## Glycine max GLYMA_09G070700 – Methylthioribose-1-phosphate isomerase

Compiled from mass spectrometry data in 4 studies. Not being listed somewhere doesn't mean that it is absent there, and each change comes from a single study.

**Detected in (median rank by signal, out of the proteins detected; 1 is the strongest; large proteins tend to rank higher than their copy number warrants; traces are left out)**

• root [no. 1600 of 5500 (1 study)]
• leaf [no. 2400 of 7200 (1 study)]
• radicle [no. 1800 of 3100 (1 study)]
• alternative protein food [no. 2600 of 4300 (1 study)]